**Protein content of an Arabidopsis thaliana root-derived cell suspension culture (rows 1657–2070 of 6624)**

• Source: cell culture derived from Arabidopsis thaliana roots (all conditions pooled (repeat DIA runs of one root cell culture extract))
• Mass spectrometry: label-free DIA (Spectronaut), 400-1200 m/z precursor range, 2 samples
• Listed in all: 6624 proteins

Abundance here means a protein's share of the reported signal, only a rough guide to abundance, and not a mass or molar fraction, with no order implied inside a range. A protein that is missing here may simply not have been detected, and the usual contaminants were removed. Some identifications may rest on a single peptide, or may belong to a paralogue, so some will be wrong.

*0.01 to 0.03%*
• AAO1 Indole-3-acetaldehyde oxidase
• ABCC1 ABC transporter C family member 1
• ABCC3 ABC transporter C family member 3
• ACA11 Putative calcium-transporting ATPase 11, plasma membrane-type
• accD Acetyl-coenzyme A carboxylase carboxyl transferase subunit beta, chloroplastic
• ADF2 Actin-depolymerizing factor 2
• ADS1 Delta-9 acyl-lipid desaturase 1
• AGAL1 Alpha-galactosidase 1
• AGO3 Protein argonaute 3
• AHASS1 Acetolactate synthase small subunit 1, chloroplastic
• AHASS2 Acetolactate synthase small subunit 2, chloroplastic
• AHL1 AT-hook motif nuclear-localized protein 1
• ALDH12A1 Delta-1-pyrroline-5-carboxylate dehydrogenase 12A1, mitochondrial
• ALPHA-ADR AP-2 complex subunit alpha-1
• AMT1-1 Ammonium transporter 1 member 1
• At1g04850 UBA domain-containing protein
• At1g11360 UspA domain-containing protein
• At1g16790 At1g16790
• At1g19130 RmlC-like jelly roll fold protein
• AT1G19140.1
• At1g21090 (thale cress) hypothetical protein
• At1g21440 At1g21440
• At1g22280 Probable protein phosphatase 2C 9
• At1g22800 Putative methyltransferase At1g22800, mitochondrial
• At1g29350 RNA polymerase II degradation factor-like protein (DUF1296)
• At1g47710 Serpin-ZX
• AT1G48550.1
• At1g50380 Prolyl endopeptidase
• At1g54290/At4g27130 Protein translation factor SUI1 homolog 2
• At1g54790 GDSL esterase/lipase At1g54790
• At1g60710 Probable aldo-keto reductase 4
• At1g62640 Beta-ketoacyl-[acyl-carrier-protein] synthase III, chloroplastic
• At1g67280 Probable lactoylglutathione lyase, chloroplastic
• At1g77670 At1g77670
• At1g77710 Ubiquitin-fold modifier 1
• At1g78150 (thale cress) hypothetical protein
• At2g05830 Methylthioribose-1-phosphate isomerase
• At2g16630 Uncharacterized protein At2g16630
• At2g18510 Splicing factor 3B subunit 4
• At2g20280 Zinc finger CCCH domain-containing protein 21
• At2g25240 Serpin-Z10
• At2g27900 AT2G27900 protein
• At2g31490 At2g31490
• At2g32240 At2g32240/F22D22.1
• At2g33410 RRM domain-containing protein
• At2g36360 AT2G36360 protein
• At2g37500 Arginine biosynthesis bifunctional protein ArgJ, chloroplastic
• At2g38770 Uncharacterized protein At2g38770
• At2g45300 3-phosphoshikimate 1-carboxyvinyltransferase, chloroplastic
• At2g46000 At2g46000
• At3g03160 Endoplasmic reticulum transmembrane protein
• At3g10020 Plant/protein
• At3g10580 Homeodomain-like superfamily protein
• At3g12800 Peroxisomal 2,4-dienoyl-CoA reductase [(3E)-enoyl-CoA-producing]
• AT3G14610.1
• At3g15260 Probable protein phosphatase 2C 39
• At3g17780 Endoplasmic reticulum transmembrane protein
• At3g18860 Transducin family protein / WD-40 repeat family protein
• At3g23300 Probable methyltransferase PMT1
• At3g23370 RRM domain-containing protein
• At3g23620 Ribosome production factor 2 homolog
• At3g26380 Alpha-galactosidase
• At3g50520 Phosphoglycerate mutase-like protein 4
• At3g51250 Senescence/dehydration-associated protein At3g51250
• At3g51980 Nucleotide exchange factor Fes1 domain-containing protein
• At3g53180 Nodulin / glutamate-ammonia ligase-like protein
• At3g57890 TBCC domain-containing protein 1
• At3g59020 Importin beta-like SAD2 homolog
• AT3G59820.1
• At4g08350 Putative transcription elongation factor SPT5 homolog 1
• At4g09520 Uncharacterized protein AT4g09520
• At4g12340 AT4g12340/T4C9_180
• At4g12600 Ribosomal protein L7Ae/L30e/S12e/Gadd45 family protein
• At4g13360 3-hydroxyisobutyryl-CoA hydrolase-like protein 3, mitochondrial
• At4g13615 At4g13612
• AT4G14420.1
• At4g15390 HSR201 like protein
• At4g15545 Uncharacterized protein At4g15545
• AT4G17720.1
• At4g19720 Glycosyl hydrolase family protein with chitinase insertion domain-containing protein
• At4g21620 (thale cress) hypothetical protein
• At4g23510 Disease resistance protein (TIR-NBS-LRR class) family
• At4g23590 Probable aminotransferase TAT4
• At4g23760 CHCH domain-containing protein
• At4g29360 Glucan endo-1,3-beta-glucosidase 12
• At4g29690 At4g29690
• At4g31340 Uncharacterized protein At4g31340
• At4g32605 AT4G32605 protein
• At4g39280 Phenylalanine--tRNA ligase alpha subunit, cytoplasmic
• At4g39860 DUF4057 domain-containing protein
• At5g02740 Uncharacterized protein At5g02740
• At5g05670 Signal recognition particle receptor subunit beta
• At5g13030 Selenoprotein O
• At5g15270 RNA-binding KH domain-containing protein
• At5g19370 Rhodanese-like/PpiC domain-containing protein 12, chloroplastic
• At5g27410 Branched-chain-amino-acid aminotransferase-like protein 2
• AT5G40490.1
• At5g41770 Crooked neck protein, putative / cell cycle protein
• At5g42850 Thioredoxin-like protein Clot
• AT5G46020.1
• At5g52280 At5g52280
• At5g58480 Glucan endo-1,3-beta-glucosidase 9
• AT5G63620.1
• At5g64460 Phosphoglycerate mutase-like protein 1
• At5g66090 Cell wall integrity/stress response component
• At5g66420 AT5g66420/K1F13_7
• AtChr3@4967609@4969613
• AtChr5@5390426@5392247
• CAT2 Catalase-2
• CEL1 Endoglucanase 8
• CIB22 NADH dehydrogenase [ubiquinone] 1 beta subcomplex subunit 9
• CLPP2 ATP-dependent Clp protease proteolytic subunit 2, mitochondrial
• CML14 Probable calcium-binding protein CML14
• COIL Coilin
• CP31B RNA-binding protein CP31B, chloroplastic
• CP33 RNA-binding protein CP33, chloroplastic
• CPX1 Coproporphyrinogen-III oxidase 1, chloroplastic
• CRWN4 Protein CROWDED NUCLEI 4
• CSN7 COP9 signalosome complex subunit 7
• CXE20 Carboxylesterase 20
• CYCLASE2 Cyclase-like protein 2
• CYN Cyanate hydratase
• CYP83B1 Cytochrome P450 83B1
• CYSD2 Bifunctional L-3-cyanoalanine synthase/cysteine synthase D2
• DABB1 Stress-response A/B barrel domain-containing protein DABB1
• DEK4 DEK domain-containing chromatin-associated protein 4
• DGS1 Protein DGS1, mitochondrial
• DLDG1 Protein DAY-LENGTH-DEPENDENT DELAYED-GREENING 1, chloroplastic
• DPS Dehydrodolichyl diphosphate synthase 1
• DRP1C Phragmoplastin DRP1C
• DRP1E Phragmoplastin DRP1E
• DSK2A Ubiquitin domain-containing protein DSK2a
• EBS Chromatin remodeling protein EBS
• ECI3 Enoyl-CoA delta isomerase 3
• ECT1 YTH domain-containing protein ECT1
• EIF4B2 Eukaryotic translation initiation factor 4B2
• EIF4G Eukaryotic translation initiation factor 4G
• ELP1 Elongator complex protein 1
• EMB2731 ER membrane protein complex subunit 8/9 homolog
• EMB3003 Dihydrolipoyllysine-residue acetyltransferase component 5 of pyruvate dehydrogenase complex, chloroplastic
• EXO Protein EXORDIUM
• FAH Fumarylacetoacetase
• FHY3 Protein FAR-RED ELONGATED HYPOCOTYL 3
• FPS1 Farnesyl pyrophosphate synthase 1, mitochondrial
• FPS2 Farnesyl pyrophosphate synthase 2
• FTIP3 FT-interacting protein 3
• G6PD3 Glucose-6-phosphate 1-dehydrogenase 3, chloroplastic
• GDPD5 Glycerophosphodiester phosphodiesterase GDPD5
• GFAT1 Glutamine--fructose-6-phosphate aminotransferase [isomerizing] 1
• GH3.17 Indole-3-acetic acid-amido synthetase GH3.17
• GLX2-2 Hydroxyacylglutathione hydrolase cytoplasmic
• GLYR1 Glyoxylate/succinic semialdehyde reductase 1
• GRF5 14-3-3-like protein GF14 upsilon
• GSTU7 Glutathione S-transferase U7
• GYRA DNA gyrase subunit A, chloroplastic/mitochondrial
• GYRBM DNA gyrase subunit B, mitochondrial
• HAG1 Histone acetyltransferase GCN5
• HAM1 Histone acetyltransferase of the MYST family 1
• HEN2 DExH-box ATP-dependent RNA helicase DExH10
• HIPL2 HIPL2 protein
• HLB1 Protein HLB1
• HMGB5 High mobility group B protein 5
• HSP70-5 Heat shock 70 kDa protein 5
• HSP90-1 Heat shock protein 90-1
• HSP90-5 Heat shock protein 90-5, chloroplastic
• HXK1 Hexokinase-1
• IDH2 Isocitrate dehydrogenase [NAD] regulatory subunit 2, mitochondrial
• IMDH1 3-isopropylmalate dehydrogenase 1, chloroplastic
• IMPA6 Importin subunit alpha-6
• KOR Endoglucanase 25
• LACS9 Long chain acyl-CoA synthetase 9, chloroplastic
• LPCAT1 Lysophospholipid acyltransferase 1
• LRX3 Leucine-rich repeat extensin-like protein 3
• LSM3B Sm-like protein LSM3B
• LSM6B Sm-like protein LSM36B
• MCM6 DNA replication licensing factor MCM6
• MDN1 Midasin
• MED19A Mediator of RNA polymerase II transcription subunit 19a
• MKK2 Mitogen-activated protein kinase kinase 2
• MMT1 Methionine S-methyltransferase
• MOCS2 Molybdopterin synthase catalytic subunit
• MORC6 Protein MICRORCHIDIA 6
• MORF6 Multiple organellar RNA editing factor 6, mitochondrial
• MOS14 Transportin MOS14
• MP3 Probable steroid-binding protein 3
• MPK4 Mitogen-activated protein kinase 4
• MRF3 MA3 DOMAIN-CONTAINING TRANSLATION REGULATORY FACTOR 3
• MTA N(6)-adenosine-methyltransferase MT-A70-like
• MTK Methylthioribose kinase
• MYB3R3 Transcription factor MYB3R-3
• NADKC Calmodulin calcium-dependent NAD kinase
• NAGS2 Probable amino-acid acetyltransferase NAGS2, chloroplastic
• NAP1;2 Nucleosome assembly protein 1;2
• NDPK2 Nucleoside diphosphate kinase II, chloroplastic
• NQR NADPH:quinone oxidoreductase
• NRPB1 DNA-directed RNA polymerase II subunit RPB1
• NUA Nuclear-pore anchor
• NUDT16 Nudix hydrolase 16, mitochondrial
• NUP50A Nuclear pore complex protein NUP50A
• OEP24A Outer envelope pore protein 24A, chloroplastic
• OEP80 Outer envelope protein 80, chloroplastic
• OST1B Dolichyl-diphosphooligosaccharide--protein glycosyltransferase subunit 1B
• OST3B Probable dolichyl-diphosphooligosaccharide--protein glycosyltransferase subunit 3B
• OVA9 Glutamine--tRNA ligase, cytoplasmic
• PAE2 Proteasome subunit alpha type-5-B
• PAI1 N-(5'-phosphoribosyl)anthranilate isomerase 1, chloroplastic
• PAP13 Probable plastid-lipid-associated protein 13, chloroplastic
• PATL1 Patellin-1
• PDX13 Pyridoxal 5'-phosphate synthase subunit PDX1.3
• PECT1 Ethanolamine-phosphate cytidylyltransferase
• PER54 Peroxidase 54
• PFD6 Prefoldin subunit 6
• PGL3 6-phosphogluconolactonase 3, chloroplastic
• PGMP Phosphoglucomutase, chloroplastic
• PNSL5 Photosynthetic NDH subunit of lumenal location 5, chloroplastic
• PP2AB2 Serine/threonine protein phosphatase 2A 55 kDa regulatory subunit B beta isoform
• PPOX2 Protoporphyrinogen oxidase 2, chloroplastic/mitochondrial
• PRA1D PRA1 family protein D
• PRMT11 Protein arginine N-methyltransferase 1.1
• PRMT13 Probable histone-arginine methyltransferase 1.3
• PSD3 Phosphatidylserine decarboxylase proenzyme 3
• PTEN2A Phosphatidylinositol 3,4,5-trisphosphate 3-phosphatase and protein-tyrosine-phosphatase PTEN2A
• PTP1 Protein-tyrosine-phosphatase PTP1
• PUB40 U-box domain-containing protein 40
• PUR2 Phosphoribosylamine--glycine ligase, chloroplastic
• PURA1 Transcription factor Pur-alpha 1
• PYL4/PYL6 Abscisic acid receptor PYL4
• PYR1 Abscisic acid receptor PYR1
• RABC1 Ras-related protein RABC1
• RABD2A Ras-related protein RABD2a
• RABG3E Ras-related protein RABG3e
• RANGAP2 RAN GTPase-activating protein 2
• RBP47B' Polyadenylate-binding protein RBP47B'
• RD21C Probable cysteine protease RD21C
• RFC5 Replication factor C subunit 5
• RFNR2 Ferredoxin--NADP reductase, root isozyme 2, chloroplastic
• RPL10AC Large ribosomal subunit protein uL1x
• RPL12C Large ribosomal subunit protein uL11x
• RPL18B Large ribosomal subunit protein eL18y
• RPL23AA/RPL23AB Large ribosomal subunit protein uL23z
• RPL24A Large ribosomal subunit protein eL24z
• RPL27 Large ribosomal subunit protein bL27c
• RPL34B Large ribosomal subunit protein eL34y
• RPL5B Large ribosomal subunit protein uL18y
• RPL8C Large ribosomal subunit protein uL2x
• RPL9D Large ribosomal subunit protein uL6x
• RPP8 Disease resistance protein RPP8
• RPS21C Small ribosomal subunit protein eS21y
• RS2Z32 Serine/arginine-rich splicing factor RS2Z32
• RS31 Serine/arginine-rich splicing factor RS31
• RZ1A Glycine-rich RNA-binding protein RZ1A
• SAL1 3'(2'),5'-bisphosphate nucleotidase 1
• SCL30 Serine/arginine-rich SC35-like splicing factor SCL30
• SCPL29 Serine carboxypeptidase-like 29
• SDH7B Succinate dehydrogenase subunit 7B, mitochondrial
• SDP6 Glycerol-3-phosphate dehydrogenase SDP6, mitochondrial
• SEC13A Protein transport protein SEC13 homolog A
• SEC23F Protein transport protein SEC23 F
• SMC5 Structural maintenance of chromosomes protein 5
• SMD3B Small nuclear ribonucleoprotein SmD3b
• SNF4 Sucrose nonfermenting 4-like protein
• SNX1 Sorting nexin 1
• SPMS Spermine synthase
• SPX1 SPX domain-containing protein 1
• SRK2A Serine/threonine-protein kinase SRK2A
• SSRP1 FACT complex subunit SSRP1
• STR17 Rhodanese-like domain-containing protein 17
• SUS3 Sucrose synthase 3
• TAAC Thylakoid ADP,ATP carrier protein, chloroplastic
• TEB Protein TEEBE
• TIK TIR domain-containing protein
• TIM8 Mitochondrial import inner membrane translocase subunit TIM8
• TMN3 Transmembrane 9 superfamily member 3
• TMN7 Transmembrane 9 superfamily member 7
• TOM5 Mitochondrial import receptor subunit TOM5 homolog
• TPS12/TPS13 (Z)-gamma-bisabolene synthase 1
• TPS5 Alpha,alpha-trehalose-phosphate synthase [UDP-forming] 5
• TPS7 Probable alpha,alpha-trehalose-phosphate synthase [UDP-forming] 7
• TRN1 Transportin-1
• TSB1 Tryptophan synthase beta chain 1, chloroplastic
• TUBB6 Tubulin beta-6 chain
• U2AF35B Splicing factor U2af small subunit B
• U2AF65A Splicing factor U2af large subunit A
• UBA2C UBP1-associated protein 2C
• UBC35 Ubiquitin-conjugating enzyme E2 35
• UCH3 Ubiquitin carboxyl-terminal hydrolase 3
• UGT74F2 UDP-glycosyltransferase 74F2
• UGT75D1 UDP-glycosyltransferase 75D1
• UGT76C2 UDP-glycosyltransferase 76C2
• VAMP725 Vesicle-associated membrane protein 725
• VLN3 Villin-3
• VPS26B Vacuolar protein sorting-associated protein 26B
• XPT Xylulose 5-phosphate/phosphate translocator, chloroplastic
• XTH23 Probable xyloglucan endotransglucosylase/hydrolase protein 23
• YIP4B Protein YIP4b
• YKT61 VAMP-like protein YKT61
• ZHD8 Zinc-finger homeodomain protein 8

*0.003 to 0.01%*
• 4CL1 4-coumarate--CoA ligase 1
• ABCF3 ABC transporter F family member 3
• ACLA-1 ATP-citrate synthase alpha chain protein 1
• ACP1 Acyl carrier protein 1, chloroplastic
• AHL15 AT-hook motif nuclear-localized protein 15
• ASPG1 Protein ASPARTIC PROTEASE IN GUARD CELL 1
• At1g06840 Probable LRR receptor-like serine/threonine-protein kinase At1g06840
• At1g15230 Uncharacterized protein
• At1g21080 At1g21080/T22I11_9
• At1g22440 Alcohol dehydrogenase-like 2
• At1g33030 O-methyltransferase family protein
• At1g50570 At1g50570
• At1g59960 NADP-dependent oxidoreductase domain-containing protein
• At1g60070 AP-1 complex subunit gamma-2
• At1g70570 Anthranilate phosphoribosyltransferase
• At1g80270 Pentatricopeptide repeat-containing protein At1g80270, mitochondrial
• At2g01600 Putative clathrin assembly protein At2g01600
• At2g16940 At2g16940
• At2g19680 Copia-like retroelement pol polyprotein
• At2g35010 Thioredoxin O1, mitochondrial
• At2g39795 Uncharacterized protein At2g39795, mitochondrial
• At3g01520 Universal stress protein A-like protein
• At3g04710 (thale cress) hypothetical protein
• At3g05900 Uncharacterized protein
• At3g06610 DNA-binding enhancer protein-like protein
• At3g12760 Defective in cullin neddylation protein
• AT3G24200.1
• At3g26560 Probable pre-mRNA-splicing factor ATP-dependent RNA helicase DEAH5
• At3g51000 soluble epoxide hydrolase
• At4g10050 Protein phosphatase methylesterase 1
• At4g13350 Uncharacterized protein AT4g13350
• At4g15420 Ubiquitin fusion degradation UFD1 family protein
• At4g22690 Putative cytochrome P450 protein
• At4g24380 Dihydrofolate reductase
• At5g06060 Tropinone reductase homolog At5g06060
• At5g11770 NADH dehydrogenase [ubiquinone] iron-sulfur protein 7, mitochondrial
• At5g15320 ATP synthase E chain
• At5g23890 AT5G23890 protein
• AT5G38530.1
• AT5G42150.1
• AT5G51260.1
• At5g51830 Probable fructokinase-7
• At5g53850 Probable bifunctional methylthioribulose-1-phosphate dehydratase/enolase-phosphatase E1
• At5g57700 Sialidase domain-containing protein
• BFRUCT3 Acid beta-fructofuranosidase 3, vacuolar
• CAM7/CAM6 Calmodulin-7
• CCH Copper transport protein CCH
• CCR1 Cinnamoyl-CoA reductase 1
• CID3 Polyadenylate-binding protein-interacting protein 3
• CML50 Probable calcium-binding protein CML50
• CPN60B3 Chaperonin 60 subunit beta 3, chloroplastic
• CSN2 COP9 signalosome complex subunit 2
• CSY2 Citrate synthase 2, peroxisomal
• CSY3 Citrate synthase 3, peroxisomal
• CUTA Protein CutA, chloroplastic
• CYP22 Peptidyl-prolyl cis-trans isomerase CYP22
• CYP81F4 Cytochrome P450 81F4
• DELTA-OAT Ornithine aminotransferase, mitochondrial
• EBM Mannosylglycoprotein endo-beta-mannosidase
• EIF4B1 Eukaryotic translation initiation factor 4B1
• EMB2768 Tyrosine--tRNA ligase, chloroplastic/mitochondrial
• EML3 Protein EMSY-LIKE 3
• ENODL13 Early nodulin-like protein 13
• ENODL19 Early nodulin-like protein 19
• EREX PX domain-containing protein EREX
• FEN1 Flap endonuclease 1
• FTSZ1 Cell division protein FtsZ homolog 1, chloroplastic
• GAL1 Galactokinase
• GLCAK1 Glucuronokinase 1
• GLN2 Glutamine synthetase, chloroplastic/mitochondrial
• GRXC4 Glutaredoxin-C4
• GTE11/GTE9 Transcription factor GTE11
• IMPA4 Importin subunit alpha-4
• KIN4C Kinesin-like protein KIN-4C
• LRX5 Leucine-rich repeat extensin-like protein 5
• MPK8 Mitogen-activated protein kinase 8
• MSR4 Peptide methionine sulfoxide reductase A4, chloroplastic
• MSRB2 Peptide methionine sulfoxide reductase B2, chloroplastic
• NRPA1 DNA-directed RNA polymerase I subunit 1
• NRPB11 DNA-directed RNA polymerases II, IV and V subunit 11
• NRPB12 DNA-directed RNA polymerases II, IV and V subunit 12
• NUP93A Nuclear pore complex protein NUP93A
• PAL2 Phenylalanine ammonia-lyase 2
• PAP5 Probable plastid-lipid-associated protein 5, chloroplastic
• PAS2 Very-long-chain (3R)-3-hydroxyacyl-CoA dehydratase PASTICCINO 2
• PDIL1-3 Protein disulfide isomerase-like 1-3
• PER23 Peroxidase 23
• PER42 Peroxidase 42
• RABD1 Ras-related protein RABD1
• RAD50 DNA repair protein RAD50
• RCE1 NEDD8-conjugating enzyme Ubc12
• RFC2 Replication factor C subunit 2
• RH9 DEAD-box ATP-dependent RNA helicase 9, mitochondrial
• RPL19B Large ribosomal subunit protein eL19z
• RPL37AC Large ribosomal subunit protein eL43y
• RTNLB3 Reticulon-like protein B3
• SCPL50 Serine carboxypeptidase-like 50
• SDR1 (+)-neomenthol dehydrogenase
• SEC24A Protein transport protein SEC24 A
• SNX2A Sorting nexin 2A
• SPR1 Protein SPIRAL1
• SUR1 S-alkyl-thiohydroximate lyase SUR1
• SYT1 Synaptotagmin-1
• TRM112A Multifunctional methyltransferase subunit TRM112 homolog A
• UGGT UDP-glucose:glycoprotein glucosyltransferase
• UGT87A2 UDP-glycosyltransferase 87A2
• UMK1 Probable UMP-CMP kinase 1
• UP3 Stress-response A/B barrel domain-containing protein UP3
• UPF1 Regulator of nonsense transcripts 1 homolog
• UPL3 E3 ubiquitin-protein ligase UPL3
• UPP Uracil phosphoribosyltransferase, chloroplastic
• VAMP721 Vesicle-associated membrane protein 721
• VIK Serine/threonine-protein kinase VIK
• VPS35C Vacuolar protein sorting-associated protein 35C
• XTH11 Probable xyloglucan endotransglucosylase/hydrolase protein 11
• XYLA Xylose isomerase
• ZDP Polynucleotide 3'-phosphatase ZDP